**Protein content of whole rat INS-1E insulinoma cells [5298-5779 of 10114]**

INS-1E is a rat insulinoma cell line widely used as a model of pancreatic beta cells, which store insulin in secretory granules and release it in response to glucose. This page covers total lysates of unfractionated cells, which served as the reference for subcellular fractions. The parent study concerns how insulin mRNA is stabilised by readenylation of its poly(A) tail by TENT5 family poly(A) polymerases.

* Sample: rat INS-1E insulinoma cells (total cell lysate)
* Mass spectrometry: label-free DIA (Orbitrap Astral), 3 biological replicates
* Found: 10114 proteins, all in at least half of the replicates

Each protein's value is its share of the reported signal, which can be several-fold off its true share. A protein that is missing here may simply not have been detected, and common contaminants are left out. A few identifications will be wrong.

Inpp5k: 13 ppm; Lcorl: 13 ppm; Pxdn: 13 ppm; Ankrd40: 13 ppm; Malsu1: 13 ppm; Selenoi: 13 ppm; Elovl1: 13 ppm; Hdhd3: 13 ppm; Arhgap32: 13 ppm; Lyrm2: 13 ppm; Cdkl5: 13 ppm; Trmt5: 13 ppm; Rapgef6: 13 ppm; Atrx: 13 ppm; Pdf: 13 ppm; Nol11: 13 ppm; Mns1: 13 ppm; Exosc3: 13 ppm; Dpagt1: 13 ppm; Amz2: 13 ppm; Aldh1l2: 13 ppm; Otud4: 13 ppm; Slc6a17: 13 ppm; Rims2: 12 ppm; Top2b: 12 ppm; Reps2: 12 ppm; Tppp: 12 ppm.
Kdm8: 12 ppm; Cacnb2: 12 ppm; Iffo1: 12 ppm; Bbx: 12 ppm; Elmo2: 12 ppm; Golga7: 12 ppm; Setd6: 12 ppm; Paxx: 12 ppm; Bola3: 12 ppm; Tle3: 12 ppm; Map4k2: 12 ppm; Evl: 12 ppm; Zscan21: 12 ppm; AABR07043897.1: 12 ppm; Icmt: 12 ppm; Rtn4ip1: 12 ppm; Commd9: 12 ppm; Nfkbib: 12 ppm; Rnaset2: 12 ppm; Rell1: 12 ppm; Arl14ep: 12 ppm; Mrgbp: 12 ppm; Trim5: 12 ppm; Fnbp1l: 12 ppm; Pou2f1: 12 ppm; Parp4: 12 ppm; Synrg: 12 ppm.
Bicd1: 12 ppm; Slc11a2: 12 ppm; Ppp1r1a: 12 ppm; Kif16b: 12 ppm; Cstf2t: 12 ppm; Zfp120: 12 ppm; Gata6: 12 ppm; Coq7: 12 ppm; Cyld: 12 ppm; Rims3: 12 ppm; Ccdc12: 12 ppm; Dennd6a: 12 ppm; Tppp3: 12 ppm; Uri1: 12 ppm; Ripor1: 12 ppm; Poll: 12 ppm; Abcd1: 12 ppm; Polr3a: 12 ppm; Srfbp1: 12 ppm; Txndc11: 12 ppm; Limch1: 12 ppm; Smpd3: 12 ppm; Spin1: 12 ppm; Irgm: 12 ppm; Rpl7l1: 12 ppm; Svop: 12 ppm; Ccdc43: 12 ppm.
Ndrg4: 12 ppm; Pex14: 12 ppm; Hgfac: 12 ppm; Spg7: 12 ppm; Wasf2: 12 ppm; Patl1: 12 ppm; Taco1: 12 ppm; Mapk7: 12 ppm; Ccdc134: 12 ppm; Pnpla8: 12 ppm; Mnat1: 12 ppm; Coq3: 12 ppm; Ttc39a: 12 ppm; Rnf130: 12 ppm; Amdhd2: 12 ppm; Cdc20: 12 ppm; Slc35a5: 12 ppm; Npy: 12 ppm; Mff: 12 ppm; Cdc37l1: 12 ppm; Erg28: 12 ppm; Ramac: 12 ppm; Q6AY64 (UPF0669 protein C6orf120 homolog): 12 ppm; Exosc8: 12 ppm; Ppan: 12 ppm; Swap70: 12 ppm; Pdcl: 12 ppm.
Xylt1: 12 ppm; Cdc123: 12 ppm; Ccdc59: 12 ppm; Gpn3: 12 ppm; Atf7: 12 ppm; Disp2: 12 ppm; Ip6k1: 12 ppm; Padi2: 12 ppm; Agfg2: 12 ppm; R3hdm1: 12 ppm; Trafd1: 12 ppm; Igsf3: 12 ppm; Tsen54: 12 ppm; Pisd: 12 ppm; Iqgap3: 12 ppm; Lysmd2: 12 ppm; Mfsd6: 12 ppm; Eeig1: 12 ppm; Dsg2: 12 ppm; Pars2: 12 ppm; Slc39a14: 12 ppm; ENSRNOG00000068816: 12 ppm; Eif2d: 12 ppm; Pcca: 12 ppm; C10h5orf15: 12 ppm; Kctd3: 12 ppm; Slc35a3: 12 ppm.
6430548M08Rikl: 12 ppm; Maea: 12 ppm; Ttc38: 12 ppm; Nkiras2: 12 ppm; Ttyh2: 12 ppm; Top3b: 12 ppm; Bloc1s5: 12 ppm; Ttc39c: 12 ppm; Secisbp2: 12 ppm; Vegfa: 12 ppm; Thoc2l: 12 ppm; Slc1a4: 12 ppm; Adnp2: 12 ppm; Ebag9: 12 ppm; Vti1a: 12 ppm; LOC134485936: 12 ppm; Adarb1: 12 ppm; Mga: 12 ppm; Zfp687: 12 ppm; Ntrk1: 12 ppm; Psmc3ip: 12 ppm; Adam10: 12 ppm; Lpin3: 12 ppm; Phf20l1: 12 ppm; Shroom3: 12 ppm; Man1a2: 12 ppm; Sort1: 12 ppm.
Shprh: 12 ppm; Bloc1s1: 12 ppm; Ralbp1: 12 ppm; Kdm4b: 12 ppm; Ogfod1: 12 ppm; Sgip1: 12 ppm; Smarcal1: 12 ppm; B9d2: 12 ppm; Abl1: 12 ppm; P2rx4: 12 ppm; Cdhr2: 12 ppm; Fastkd5: 12 ppm; Dtx3: 12 ppm; Pdzd11: 12 ppm; Slitrk6: 12 ppm; Ankib1: 12 ppm; Snx13: 12 ppm; Bcor: 12 ppm; Mov10: 12 ppm; Ercc3: 12 ppm; Lrp6: 11 ppm; Usp54: 11 ppm; Shank1: 11 ppm; Jade2: 11 ppm; Tmem132a: 11 ppm; Bms1: 11 ppm; Kif12: 11 ppm.
Coq8a: 11 ppm; Adam17: 11 ppm; Pccb: 11 ppm; Incenp: 11 ppm; Lig4: 11 ppm; Chrac1: 11 ppm; Selenon: 11 ppm; Ift80: 11 ppm; Rgs12: 11 ppm; Emsy: 11 ppm; Zbed6: 11 ppm; Nectin2: 11 ppm; Alkbh8: 11 ppm; Npat: 11 ppm; Zfp619l1: 11 ppm; Spint1: 11 ppm; Kcnk1: 11 ppm; Cacna1b: 11 ppm; Chdh: 11 ppm; Rab34: 11 ppm; Shfl: 11 ppm; Faxc: 11 ppm; Xpnpep3: 11 ppm; C13h2orf76: 11 ppm; Rlc-a: 11 ppm; Acbd6: 11 ppm; Prpf39: 11 ppm.
Ofd1: 11 ppm; Fkrp: 11 ppm; Prp2l1: 11 ppm; Slc66a2: 11 ppm; Rab11fip2: 11 ppm; Cc2d1a: 11 ppm; Drosha: 11 ppm; Slc25a23: 11 ppm; Sdk2: 11 ppm; Tmem100: 11 ppm; Akt3: 11 ppm; St3gal4: 11 ppm; Chic2: 11 ppm; Ebf3: 11 ppm; Dlgap4: 11 ppm; Chtf8: 11 ppm; Gap43: 11 ppm; Tasor: 11 ppm; Stk11: 11 ppm; Sergef: 11 ppm; Med30: 11 ppm; Ift140: 11 ppm; Ccnl1: 11 ppm; Cops8: 11 ppm; Fhip2a: 11 ppm; Foxo1: 11 ppm; Atat1: 11 ppm.
Cystm1: 11 ppm; Kdm6a: 11 ppm; Becn1: 11 ppm; Dmac1: 11 ppm; Celf5: 11 ppm; Kcnab2: 11 ppm; Lrwd1: 11 ppm; Alg12: 11 ppm; Mgme1: 11 ppm; Aplp1: 11 ppm; Eif4enif1: 11 ppm; Cactin: 11 ppm; Arih2: 11 ppm; Erh: 11 ppm; Trim46: 11 ppm; Btbd1: 11 ppm; Dcaf6: 11 ppm; Hsd17b7: 11 ppm; Scarb1: 11 ppm; Chaf1b: 11 ppm; Zfp948: 11 ppm; Nosip: 11 ppm; Xiap: 11 ppm; Cdt1: 11 ppm; Tefm: 11 ppm; Enpp1: 11 ppm; Me3: 11 ppm.
Rcc1l: 11 ppm; Lmf1: 11 ppm; Ncoa3: 11 ppm; Chac2: 11 ppm; Mrps18a: 11 ppm; Ptprj: 11 ppm; Kansl3: 11 ppm; Stag1: 11 ppm; Ak4: 11 ppm; Plod1: 11 ppm; Moap1: 11 ppm; Psd3: 11 ppm; Efcab7: 11 ppm; Wls: 11 ppm; Elp6: 11 ppm; Pm20d2: 11 ppm; Nars2: 11 ppm; Gpn1: 11 ppm; Mlst8: 11 ppm; F11r: 11 ppm; Ap3s2: 11 ppm; Ndc80: 11 ppm; Sec61a2: 11 ppm; Phf8: 11 ppm; Ehbp1: 11 ppm; Rai2: 11 ppm; Yipf2: 11 ppm.
Ubxn2b: 11 ppm; Zfp292: 11 ppm; Scaper: 11 ppm; Fra10ac1: 11 ppm; Sugp1: 11 ppm; Slc25a40: 11 ppm; Cep104: 11 ppm; Utp25: 11 ppm; Fnbp4: 11 ppm; LOC120102832: 11 ppm; Pmm1: 11 ppm; Aars2: 11 ppm; Arl5b: 11 ppm; Dock5: 11 ppm; Rasal2: 11 ppm; Hmbs: 11 ppm; Mageb10: 11 ppm; Ndst1: 11 ppm; Rictor: 11 ppm; Gtf3c6: 11 ppm; Fbxl20: 11 ppm; Ap4m1: 11 ppm; Zfp62: 11 ppm; Ten1: 11 ppm; Pop5: 11 ppm; Pigg: 11 ppm; Sirt3: 11 ppm.
Hnf1a: 11 ppm; Rcl1: 11 ppm; Ppp1r12c: 11 ppm; Fbxl3: 11 ppm; Tmem177: 11 ppm; Rfx1: 11 ppm; Fam185a: 11 ppm; Rps6kb2: 11 ppm; Emilin1: 11 ppm; Cdc27: 11 ppm; Ticrr: 11 ppm; Vrk2: 11 ppm; Zfp598: 11 ppm; Tmem14c: 11 ppm; Smoc1: 11 ppm; Ankrd52: 11 ppm; Dxo: 11 ppm; Pex11b: 10 ppm; Ehmt1: 10 ppm; Glp1r: 10 ppm; Twf2: 10 ppm; Unk: 10 ppm; Tmem126b: 10 ppm; Cln3: 10 ppm; Fbxo16: 10 ppm; Serinc1: 10 ppm; Dab2ip: 10 ppm.
Hipk3: 10 ppm; Ttc4: 10 ppm; Tyk2: 10 ppm; Atxn1: 10 ppm; Cd82: 10 ppm; Racgap1: 10 ppm; Mrm3: 10 ppm; Dhx35: 10 ppm; Dcaf8: 10 ppm; Amigo2: 10 ppm; P3h4: 10 ppm; Men1: 10 ppm; Ppp1r37: 10 ppm; Hsd17b8: 10 ppm; Tada2b: 10 ppm; Gpatch1: 10 ppm; Slc7a6: 10 ppm; Zfyve1: 10 ppm; Pcmtd1: 10 ppm; Klhl11: 10 ppm; Polr1e: 10 ppm; Tgm2: 10 ppm; Mospd3: 10 ppm; Phrf1: 10 ppm; Vhl: 10 ppm; Mipep: 10 ppm; Zfx: 10 ppm.
Tprg1l: 10 ppm; Ric1: 10 ppm; Mroh1: 10 ppm; Jarid2: 10 ppm; Zscan26: 10 ppm; Dhx33: 10 ppm; Abt1: 10 ppm; Lrp11: 10 ppm; Kdm2b: 10 ppm; Map3k11: 10 ppm; Mex3d: 10 ppm; Ddx54: 10 ppm; Tyms: 10 ppm; Atf7ip: 10 ppm; Nherf2: 10 ppm; Tsc1: 10 ppm; Hecw2: 10 ppm; Hps5: 10 ppm; Ttyh3: 10 ppm; Bbs2: 10 ppm; B2m: 10 ppm; Lmtk2: 10 ppm; Nlrp1a: 10 ppm; Cachd1: 10 ppm; Smg6: 10 ppm; Pcbp4: 10 ppm; Clybl: 10 ppm.
Setdb1: 10 ppm; Zfand5: 10 ppm; Phldb1: 10 ppm; Fsd1: 10 ppm; Ddx56: 10 ppm; Spg21: 10 ppm; Usp48: 10 ppm; P3h1: 10 ppm; Ids: 10 ppm; Crtc3: 10 ppm; Cwf19l2: 10 ppm; Smn1: 10 ppm; Hps3: 10 ppm; Jakmip2: 10 ppm; Porcn: 10 ppm; Nfatc2ip: 10 ppm; Prkce: 10 ppm; Rasa3: 10 ppm; Ahdc1: 10 ppm; Tst: 10 ppm; Gmip: 10 ppm; Dap: 10 ppm; Otud7b: 10 ppm; Ncoa1: 10 ppm; Smyd3: 10 ppm; Thtpa: 10 ppm; Klhl2: 9.9 ppm.
Ipo13: 9.9 ppm; Tmem190: 9.9 ppm; Mtcl1: 9.9 ppm; Sdr39u1: 9.9 ppm; Golga7b: 9.9 ppm; Mettl27: 9.9 ppm; Degs1: 9.9 ppm; Lipe: 9.9 ppm; Ctu2: 9.9 ppm; Creb1: 9.9 ppm; Med25: 9.9 ppm; Prr3: 9.9 ppm; Rufy2: 9.9 ppm; Slc22a15: 9.9 ppm; Ift56: 9.9 ppm; Inpp5b: 9.9 ppm; Cnnm4: 9.8 ppm; Mknk1: 9.8 ppm; Arhgef16: 9.8 ppm; Mrtfb: 9.8 ppm; Narf: 9.8 ppm; Cuta: 9.8 ppm; Chaf1a: 9.8 ppm; Srgap2: 9.8 ppm; Znrf2: 9.8 ppm; Rundc1: 9.8 ppm; Lrch2: 9.8 ppm.
Oard1: 9.8 ppm; Gtf2h2: 9.8 ppm; Tle4: 9.8 ppm; Scaf11: 9.7 ppm; Arrb2: 9.7 ppm; Rsl24d1: 9.7 ppm; Taf6l: 9.7 ppm; Usp8: 9.7 ppm; Tnrc18: 9.7 ppm; Slc30a1: 9.7 ppm; Atp9b: 9.7 ppm; Atg16l1: 9.7 ppm; Khdc4: 9.7 ppm; Mrpl54: 9.7 ppm; Mrs2: 9.7 ppm; Pomt2: 9.7 ppm; Myo18a: 9.7 ppm; Gabarapl2: 9.7 ppm; Eml1: 9.7 ppm; Cfap36: 9.7 ppm; Tusc1: 9.7 ppm; Anks4b: 9.6 ppm; Ano6: 9.6 ppm.